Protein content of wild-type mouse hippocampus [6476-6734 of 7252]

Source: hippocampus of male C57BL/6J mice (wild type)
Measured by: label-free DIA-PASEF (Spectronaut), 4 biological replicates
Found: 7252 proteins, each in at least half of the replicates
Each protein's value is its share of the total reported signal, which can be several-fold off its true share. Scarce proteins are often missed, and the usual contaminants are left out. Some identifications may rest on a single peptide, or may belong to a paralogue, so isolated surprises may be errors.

rank,symbol,protein name,share (ppm),detected in
6476,Hecw2,E3 ubiquitin-protein ligase HECW2,8.9,4/4
6477,Cwc15,Spliceosome-associated protein CWC15 homolog,8.9,2/4
6478,Tmem67,Meckelin,8.9,3/4
6479,Kcmf1,E3 ubiquitin-protein ligase KCMF1,8.9,4/4
6480,Carmil1,"Isoform of Q6EDY6, F-actin-uncapping protein LRRC16A",8.9,4/4
6481,Glipr2,Golgi-associated plant pathogenesis-related protein 1,8.9,4/4
6482,Syt6,Synaptotagmin-6,8.9,4/4
6483,Coa5,Cytochrome c oxidase assembly factor 5,8.9,4/4
6484,Agt,"Isoform of P11859, Angiotensinogen",8.9,4/4
6485,Pde5a,"cGMP-specific 3',5'-cyclic phosphodiesterase",8.9,2/4
6486,Tha1,L-threonine aldolase,8.9,4/4
6487,Gstm2,Glutathione S-transferase Mu 2,8.9,3/4
6488,Dnph1,5-hydroxymethyl-dUMP N-hydrolase,8.9,3/4
6489,Ankrd40,Ankyrin repeat domain-containing protein 40,8.9,3/4
6490,Sstr2,Somatostatin receptor type 2,8.9,3/4
6491,Ep400,E1A-binding protein p400,8.9,4/4
6492,Gabpa,GA-binding protein alpha chain,8.9,4/4
6493,Spred2,"Sprouty-related, EVH1 domain-containing protein 2",8.8,3/4
6494,Plekhf2,Pleckstrin homology domain-containing family F member 2,8.8,4/4
6495,Itgb2,Integrin beta-2,8.8,4/4
6496,Szt2,KICSTOR complex protein SZT2,8.8,4/4
6497,Ift80,Intraflagellar transport protein 80 homolog,8.8,2/4
6498,Creg2,Protein CREG2,8.8,4/4
6499,Wac,WW domain-containing adapter protein with coiled-coil,8.8,4/4
6500,Zmat4,Zinc finger matrin-type protein 4,8.8,4/4
6501,Rims4,Regulating synaptic membrane exocytosis protein 4,8.8,2/4
6502,Klhdc9,Kelch domain-containing protein 9,8.8,4/4
6503,Serpini1,Neuroserpin,8.8,4/4
6504,Bloc1s1,Biogenesis of lysosome-related organelles complex 1 subunit 1,8.8,4/4
6505,Pter,N-acetyltaurine hydrolase,8.8,3/4
6506,Sec14l3,SEC14-like 3 (S. cerevisiae),8.8,3/4
6507,Cyp20a1,Cytochrome P450 20A1,8.7,4/4
6508,Rad21,Double-strand-break repair protein rad21 homolog,8.7,4/4
6509,Akap8l,A-kinase anchor protein 8-like,8.7,4/4
6510,Rnaset2a/Rnaset2b,Ribonuclease T2-A,8.7,4/4
6511,Calhm5,Calcium homeostasis modulator protein 5,8.7,3/4
6512,Slc25a32,Solute carrier family 25 member 32,8.7,4/4
6513,Pcid2,PCI domain-containing protein 2,8.7,4/4
6514,Herc1,HECT and RLD domain-containing E3 ubiquitin protein ligase family member 1,8.7,4/4
6515,Ctnna3,Catenin alpha-3,8.7,4/4
6516,Hlcs,Biotin--protein ligase,8.7,4/4
6517,Polr3a,DNA-directed RNA polymerase subunit,8.7,3/4
6518,Rgma,Repulsive guidance molecule A,8.7,4/4
6519,Tgfbr1,TGF-beta receptor type-1,8.7,3/4
6520,Tm9sf1,Transmembrane 9 superfamily member 1,8.7,3/4
6521,Pom121,Nuclear envelope pore membrane protein POM 121,8.7,4/4
6522,D17h6s53e,Uncharacterized protein C6orf47 homolog,8.7,3/4
6523,Ripor2,Rho family-interacting cell polarization regulator 2,8.7,2/4
6524,Ecd,Protein ecdysoneless homolog,8.6,2/4
6525,Abhd13,Protein ABHD13,8.6,4/4
6526,Golga5,Golgin subfamily A member 5,8.6,4/4
6527,Nuak1,NUAK family SNF1-like kinase 1,8.6,4/4
6528,Tbc1d1,TBC1 domain family member 1,8.6,4/4
6529,Spred3,"Sprouty-related, EVH1 domain-containing protein 3",8.6,4/4
6530,Golga1,Golgin subfamily A member 1,8.6,4/4
6531,Fam185a,Protein FAM185A,8.6,4/4
6532,Fdft1,Squalene synthase,8.6,3/4
6533,Phlpp2,PH domain leucine-rich repeat-containing protein phosphatase 2,8.6,4/4
6534,Ca8,Carbonic anhydrase-related protein,8.6,4/4
6535,Med11,Mediator of RNA polymerase II transcription subunit 11,8.6,4/4
6536,Kcna3,Potassium voltage-gated channel subfamily A member 3,8.6,4/4
6537,Elof1,Transcription elongation factor 1 homolog,8.5,3/4
6538,Ankrd33b,Ankyrin repeat domain-containing protein 33B,8.5,2/4
6539,Gas2l1,GAS2-like protein 1,8.5,4/4
6540,Mrpl32,Large ribosomal subunit protein bL32m,8.5,4/4
6541,Megf9,Multiple epidermal growth factor-like domains protein 9,8.5,4/4
6542,Cdkn2aip,CDKN2A-interacting protein,8.5,4/4
6543,Fdx1,"Adrenodoxin, mitochondrial",8.5,2/4
6544,Rpusd3,Mitochondrial mRNA pseudouridine synthase Rpusd3,8.5,4/4
6545,Neu1,Sialidase-1,8.5,4/4
6546,Rsph4a,Radial spoke head protein 4 homolog A,8.5,3/4
6547,Asb1,Ankyrin repeat and SOCS box protein 1,8.4,4/4
6548,Rpap1,RNA polymerase II-associated protein 1,8.4,4/4
6549,Xdh,Xanthine dehydrogenase/oxidase,8.4,4/4
6550,Rbfox1,RNA binding protein fox-1 homolog 1,8.4,3/4
6551,Herpud2,Homocysteine-responsive endoplasmic reticulum-resident ubiquitin-like domain member 2 protein,8.4,4/4
6552,Rpgr,X-linked retinitis pigmentosa GTPase regulator,8.4,3/4
6553,Nes,Nestin,8.4,3/4
6554,Pank1,Pantothenate kinase 1,8.4,4/4
6555,Trim35,E3 ubiquitin-protein ligase TRIM35,8.4,4/4
6556,Tmem181a,Transmembrane protein 181A,8.4,3/4
6557,Arid1a,AT-rich interactive domain-containing protein 1A,8.4,4/4
6558,Tcf20,Transcription factor 20,8.4,4/4
6559,Pex12,Peroxisome assembly protein 12,8.4,3/4
6560,Grn,Progranulin,8.4,4/4
6561,Snx14,Sorting nexin-14,8.4,4/4
6562,Rbm24/Rbm38,RNA-binding protein 24,8.4,2/4
6563,Nr2c2,Nuclear receptor subfamily 2 group C member 2,8.4,4/4
6564,Ednrb,Endothelin receptor type B,8.4,3/4
6565,Stat6,Signal transducer and transcription activator 6,8.4,2/4
6566,Akap11,A kinase (PRKA) anchor protein 11,8.4,3/4
6567,Gsg1l,Germ cell-specific gene 1-like protein,8.4,4/4
6568,Disp2,Protein dispatched homolog 2,8.4,4/4
6569,Lrsam1,E3 ubiquitin-protein ligase LRSAM1,8.4,4/4
6570,Xxylt1,Xyloside xylosyltransferase 1,8.3,3/4
6571,Ptp4a1,Protein tyrosine phosphatase type IVA 1,8.3,3/4
6572,Cldn10,Claudin-10,8.3,2/4
6573,Tspan15,Tetraspanin-15,8.3,4/4
6574,Ppp1r10,Serine/threonine-protein phosphatase 1 regulatory subunit 10,8.3,4/4
6575,Klhl11,Kelch-like protein 11,8.3,4/4
6576,Adcy7,Adenylate cyclase type 7,8.3,3/4
6577,Taf6l,TAF6-like RNA polymerase II p300/CBP-associated factor-associated factor 65 kDa subunit 6L,8.3,4/4
6578,Dpf1,Zinc finger protein neuro-d4,8.3,3/4
6579,Terf2,Telomeric repeat-binding factor 2,8.3,4/4
6580,Dhrs3,Short-chain dehydrogenase/reductase 3,8.3,3/4
6581,Cdkn2c,Cyclin-dependent kinase 4 inhibitor C,8.3,3/4
6582,Klhdc3,Kelch domain-containing protein 3,8.3,3/4
6583,Slc35a4,"Isoform of Q9D321, Probable UDP-sugar transporter protein SLC35A4",8.3,4/4
6584,Inpp5e,Phosphatidylinositol polyphosphate 5-phosphatase type IV,8.3,3/4
6585,Lss,Lanosterol synthase,8.3,3/4
6586,Dync2h1,Cytoplasmic dynein 2 heavy chain 1,8.3,4/4
6587,Mid2,Probable E3 ubiquitin-protein ligase MID2,8.3,4/4
6588,Eif5a2,Eukaryotic translation initiation factor 5A-2,8.2,2/4
6589,Cntn4,Contactin-4,8.2,4/4
6590,Bok,Bcl-2-related ovarian killer protein,8.2,3/4
6591,Raph1,Ras association (RalGDS/AF-6) and pleckstrin homology domains 1,8.2,4/4
6592,Bicd1,Protein bicaudal D homolog 1,8.2,4/4
6593,Arel1,Apoptosis-resistant E3 ubiquitin protein ligase 1,8.2,4/4
6594,Inhca,Inhibitor of carbonic anhydrase,8.2,2/4
6595,Wdfy2,WD repeat and FYVE domain-containing protein 2,8.1,4/4
6596,Dusp7,Dual specificity protein phosphatase 7,8.1,4/4
6597,Rbx1,E3 ubiquitin-protein ligase RBX1,8.1,2/4
6598,Alkbh7,"Alpha-ketoglutarate-dependent dioxygenase alkB homolog 7, mitochondrial",8.1,4/4
6599,Lipt1,"Lipoyl amidotransferase LIPT1, mitochondrial",8.1,4/4
6600,Cacng7,Voltage-dependent calcium channel gamma-7 subunit,8.1,4/4
6601,Lrch3,DISP complex protein LRCH3,8.1,4/4
6602,Naglu,Alpha-N-acetylglucosaminidase,8.1,4/4
6603,Ogfod1,Prolyl 3-hydroxylase OGFOD1,8.1,4/4
6604,Ndc1,Nucleoporin NDC1,8.1,4/4
6605,Igsf11,Immunoglobulin superfamily member 11,8.1,3/4
6606,Rgs19,Regulator of G-protein signaling 19,8.1,4/4
6607,Slc17a8,Vesicular glutamate transporter 3,8.1,3/4
6608,Polr2l,"DNA-directed RNA polymerases I, II, and III subunit RPABC5",8.1,4/4
6609,Rbbp6,"Isoform of P97868, E3 ubiquitin-protein ligase RBBP6",8,3/4
6610,Nr1d1,Nuclear receptor subfamily 1 group D member 1,8,3/4
6611,Ascc2,Activating signal cointegrator 1 complex subunit 2,8,4/4
6612,Ap4e1,AP-4 complex subunit epsilon-1,8,4/4
6613,Gpld1,"Isoform of O70362, Glycosylphosphatidylinositol specific phospholipase D1",8,2/4
6614,Nphp4,Nephrocystin-4,8,4/4
6615,Phax,Phosphorylated adapter RNA export protein,8,3/4
6616,Pcdhga12,Protocadherin gamma A12,8,3/4
6617,Ccp110,Centriolar coiled-coil protein of 110 kDa,8,4/4
6618,Nop2,"Isoform of Q922K7, Probable 28S rRNA (cytosine-C(5))-methyltransferase",8,3/4
6619,Phlda3,Pleckstrin homology-like domain family A member 3,8,4/4
6620,Cables2,CDK5 and ABL1 enzyme substrate 2,7.9,4/4
6621,Klhl7,"Isoform of Q8BUL5, Kelch-like 7 (Drosophila), isoform CRA_c",7.9,3/4
6622,Kcnmb4,Calcium-activated potassium channel subunit beta-4,7.9,4/4
6623,Ctsc,Dipeptidyl peptidase 1,7.9,4/4
6624,Tor1b,Torsin-1B,7.9,4/4
6625,Usp13,Ubiquitin carboxyl-terminal hydrolase 13,7.9,4/4
6626,Hs2st1,Heparan sulfate 2-O-sulfotransferase 1,7.9,4/4
6627,Rcor1,REST corepressor 1,7.9,4/4
6628,Aqr,RNA helicase aquarius,7.9,4/4
6629,Q8BGC1,UPF0489 protein C5orf22 homolog,7.9,2/4
6630,Akap9,A-kinase anchor protein 9,7.9,4/4
6631,Crlf3,Cytokine receptor-like factor 3,7.9,4/4
6632,Wapl,Wings apart-like protein homolog,7.8,4/4
6633,Ythdf1,YTH domain-containing family protein 1,7.8,4/4
6634,Sp3,Transcription factor Sp3,7.8,4/4
6635,Epha6,Ephrin type-A receptor 6,7.8,4/4
6636,Gpatch11,G patch domain-containing protein 11,7.8,3/4
6637,Kank4,KN motif and ankyrin repeat domain-containing protein 4,7.8,3/4
6638,Tmtc3,Protein O-mannosyl-transferase TMTC3,7.8,2/4
6639,Maco1,Macoilin,7.8,4/4
6640,Ccdc28b,Coiled-coil domain-containing protein 28B,7.8,4/4
6641,Fbxo4,F-box only protein 4,7.8,4/4
6642,Cntn3,Contactin-3,7.8,4/4
6643,Zfyve9,Zinc finger FYVE domain-containing protein,7.8,4/4
6644,Mycb,Protein B-Myc,7.8,3/4
6645,Rtp1,Receptor-transporting protein 1,7.8,2/4
6646,Lrrk2,Leucine-rich repeat serine/threonine-protein kinase 2,7.8,4/4
6647,Sec24a,Protein transport protein Sec24A,7.7,4/4
6648,Nmnat2,Nicotinamide/nicotinic acid mononucleotide adenylyltransferase 2,7.7,3/4
6649,Fig4,Polyphosphoinositide phosphatase,7.7,4/4
6650,Pcnx3,Pecanex-like protein 3,7.7,4/4
6651,Rspry1,RING finger and SPRY domain-containing protein 1,7.7,4/4
6652,Rab28,Ras-related protein Rab-28,7.7,3/4
6653,COA4,"Cytochrome c oxidase assembly factor 4 homolog, mitochondrial",7.7,4/4
6654,Afap1,Actin filament-associated protein 1,7.7,3/4
6655,Rbmxl1,"RNA binding motif protein, X-linked-like-1",7.7,4/4
6656,Slc5a3,Sodium/myo-inositol cotransporter,7.6,3/4
6657,Ajap1,Adherens junction-associated protein 1,7.6,4/4
6658,Hmbox1,Homeobox-containing protein 1,7.6,3/4
6659,Plekhf1,Pleckstrin homology domain-containing family F member 1,7.6,4/4
6660,Usp34,Ubiquitin carboxyl-terminal hydrolase 34,7.6,4/4
6661,Med1,Mediator of RNA polymerase II transcription subunit 1,7.6,4/4
6662,Fgf13,Fibroblast growth factor 13,7.6,2/4
6663,Msh2,DNA mismatch repair protein Msh2,7.6,4/4
6664,Cdk2ap1,Cyclin-dependent kinase 2-associated protein 1,7.6,4/4
6665,Fbxo44,"Isoform of Q8BK26, F-box only protein 44",7.6,4/4
6666,Zbtb16,Zinc finger and BTB domain containing 16,7.6,3/4
6667,Lrrn1,Leucine-rich repeat neuronal protein 1,7.6,4/4
6668,Ano6,Anoctamin-6,7.6,4/4
6669,Dcun1d5,DCN1-like protein 5,7.6,2/4
6670,Tfb1m,"Dimethyladenosine transferase 1, mitochondrial",7.6,3/4
6671,Slc33a1,Acetyl-coenzyme A transporter 1,7.6,4/4
6672,Kcnt2,Potassium channel subfamily T member 2,7.5,3/4
6673,Rhbdd2,Rhomboid domain-containing protein 2,7.5,4/4
6674,Nelfe,Negative elongation factor E,7.5,2/4
6675,Gga2,ADP-ribosylation factor-binding protein GGA2,7.5,4/4
6676,Nhsl3,NHS-like protein 3,7.5,3/4
6677,Rnf40,E3 ubiquitin-protein ligase BRE1B,7.5,4/4
6678,Spin1,Spindlin-1,7.5,4/4
6679,Syt16,Synaptotagmin-16,7.5,4/4
6680,Sart1,U4/U6.U5 tri-snRNP-associated protein 1,7.5,4/4
6681,Pno1,RNA-binding protein PNO1,7.5,4/4
6682,Ints4,Integrator complex subunit 4,7.5,4/4
6683,Rgl1,Ral guanine nucleotide dissociation stimulator-like 1,7.5,3/4
6684,Prpf38b,Pre-mRNA-splicing factor 38B,7.5,2/4
6685,Sap130,Histone deacetylase complex subunit SAP130,7.5,4/4
6686,Lrrc10b,Leucine-rich repeat-containing 10B,7.5,4/4
6687,Spry4,Protein sprouty homolog 4,7.5,4/4
6688,Tnrc6b,Trinucleotide repeat-containing gene 6B protein,7.4,4/4
6689,Pdpn,Podoplanin,7.4,4/4
6690,Sirt4,"NAD-dependent protein lipoamidase sirtuin-4, mitochondrial",7.4,4/4
6691,Usp53,Ubiquitin carboxyl-terminal hydrolase 53,7.4,3/4
6692,Cth,Cystathionine gamma-lyase,7.4,4/4
6693,Akap8,A-kinase anchor protein 8,7.4,4/4
6694,Rims3,Regulating synaptic membrane exocytosis protein 3,7.4,3/4
6695,Pnpla7,Patatin-like phospholipase domain-containing protein 7,7.4,4/4
6696,Foxk2,Forkhead box protein K2,7.4,3/4
6697,Herc2,E3 ubiquitin-protein ligase HERC2,7.4,4/4
6698,Mphosph10,U3 small nucleolar ribonucleoprotein protein MPP10,7.4,2/4
6699,Tle3,Transducin-like enhancer protein 3,7.4,2/4
6700,Khdc4,KH homology domain-containing protein 4,7.4,4/4
6701,Ddx19b,DEAD (Asp-Glu-Ala-Asp) box polypeptide 19b,7.4,3/4
6702,Dynlt1,Dynein light chain Tctex-type 1,7.4,4/4
6703,Cep68,Centrosomal protein of 68 kDa,7.3,4/4
6704,Selenoi,Ethanolaminephosphotransferase 1,7.3,4/4
6705,Txnl4b,Thioredoxin-like protein 4B,7.3,3/4
6706,Zfp512b,"Isoform of Q6PHP4, Zinc finger protein 512B",7.3,3/4
6707,Nol8,Nucleolar protein 8,7.3,4/4
6708,Dusp19,"Isoform of Q8K4T5, Dual specificity phosphatase 19",7.3,3/4
6709,Adcyap1,Pituitary adenylate cyclase-activating polypeptide,7.3,2/4
6710,Atp6v0a2,V-type proton ATPase 116 kDa subunit a 2,7.3,4/4
6711,Mtus2,Microtubule-associated tumor suppressor candidate 2 homolog,7.2,4/4
6712,Nkiras2,NF-kappa-B inhibitor-interacting Ras-like protein 2,7.2,2/4
6713,Usp33,Ubiquitin carboxyl-terminal hydrolase 33,7.2,3/4
6714,Gstt2,Glutathione S-transferase theta-2,7.2,4/4
6715,Col6a3,"Isoform of E9PWQ3, Collagen, type VI, alpha 3",7.2,4/4
6716,Fggy,FGGY carbohydrate kinase domain-containing protein,7.2,4/4
6717,Cfap20,Cilia- and flagella-associated protein 20,7.2,4/4
6718,Chrna4,Neuronal acetylcholine receptor subunit alpha-4,7.2,4/4
6719,Thoc7,THO complex subunit 7 homolog,7.2,4/4
6720,Pcsk1,Neuroendocrine convertase 1,7.2,4/4
6721,Echdc3,"Enoyl-CoA hydratase domain-containing protein 3, mitochondrial",7.2,2/4
6722,Lingo3,Leucine-rich repeat and immunoglobulin-like domain-containing nogo receptor-interacting protein 3,7.2,4/4
6723,Trpc4,Short transient receptor potential channel 4,7.2,4/4
6724,Antkmt,Adenine nucleotide translocase lysine N-methyltransferase,7.2,4/4
6725,Szrd1,SUZ RNA-binding domain-containing,7.1,4/4
6726,Snx25,"Isoform of Q3ZT31, Sorting nexin-25",7.1,4/4
6727,Cavin3,Caveolae-associated protein 3,7.1,4/4
6728,Tmem87b,Transmembrane protein 87B,7.1,3/4
6729,Rusc1,AP-4 complex accessory subunit RUSC1,7.1,4/4
6730,Rmdn2,Regulator of microtubule dynamics protein 2,7.1,3/4
6731,Wdr4,tRNA (guanine-N(7)-)-methyltransferase non-catalytic subunit WDR4,7.1,3/4
6732,Scyl3,Protein-associating with the carboxyl-terminal domain of ezrin,7.1,3/4
6733,Rtkn,Rhotekin,7.1,4/4
6734,Tprn,Taperin,7,4/4